**LOC_Os10g36848 (Cytochrome P450 84A1, putative, expressed) in Oryza sativa**

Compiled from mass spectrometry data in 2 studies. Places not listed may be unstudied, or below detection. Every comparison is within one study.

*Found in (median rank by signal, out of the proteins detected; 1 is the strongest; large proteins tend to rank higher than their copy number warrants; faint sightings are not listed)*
* leaf (Oryza sativa with Magnaporthe oryzae)  no. 960 of 2300 (1 study)
* shoot  no. 1800 of 4300 (1 study)
* shoot (Oryza sativa with Rhizoctonia solani)  no. 2500 of 4300 (1 study)